Title: Nitrososphaera viennensis proteome at 0.25 versus 2 mM inorganic carbon with catalase

The ammonia-oxidizing archaeon Nitrososphaera viennensis fixes inorganic carbon through the 3-hydroxypropionate/4-hydroxybutyrate cycle. Closed-batch cultures given 0.25 mM inorganic carbon, about the threshold predicted by a thermodynamic model, were compared with cultures given the standard 2 mM. Catalase was added to both to scavenge hydrogen peroxide.

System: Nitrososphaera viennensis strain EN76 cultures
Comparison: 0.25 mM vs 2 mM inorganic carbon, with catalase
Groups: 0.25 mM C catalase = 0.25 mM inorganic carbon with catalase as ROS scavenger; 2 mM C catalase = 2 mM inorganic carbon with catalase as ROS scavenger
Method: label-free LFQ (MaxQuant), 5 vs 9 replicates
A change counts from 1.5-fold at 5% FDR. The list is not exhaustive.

Of 1098 proteins compared, 6 were higher and 4 lower in “0.25 mM C catalase” than in “2 mM C catalase”.

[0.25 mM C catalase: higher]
symbol	accession	description	factor	replicates agreeing	q
NVIE_018980	A0A060HSL0	Putative NAD-dependent alcohol dehydrogenase	16×	5/5	3e-11
NVIE_003940	A0A060HMZ3	CBS domain-containing protein	5.4×	5/5	1e-10
NVIE_017960	A0A060HSC1	Carbonate dehydratase	2.2×	5/5	0.03
accC	A0A060HJZ9	Acetyl-CoA/propionyl-CoA carboxylase, biotin carboxylation subunit	1.9×	5/5	0.0004
accA	A0A060HPY2	Biotin carboxyl carrier protein of putative acetyl-CoA/ propionyl-CoA carboxylase	1.7×	5/5	4e-05
NVIE_028580	A0A060HVQ3	ABC efflux transporter, ATP-binding protein	1.5×	5/5	0.01

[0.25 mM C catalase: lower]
gene name	protein id	protein	factor	replicates agreeing	q
psmA2	A0A060HLZ2	Proteasome, subunit alpha	1.7×	5/5	0.008
NVIE_006130	A0A060HML3	Uncharacterized protein	1.6×	5/5	0.004
NVIE_022130	A0A060HLY5	Uncharacterized protein	1.6×	5/5	0.01
NVIE_010560	A0A060HIB8	ArnR1-like winged helix-turn-helix domain-containing protein	1.6×	5/5	0.03

A handful of proteins pass the test. The putative NAD-dependent alcohol dehydrogenase NVIE_018980 rises most strongly, and the biotin carboxylase and biotin carrier subunits of acetyl-CoA/propionyl-CoA carboxylase increase modestly.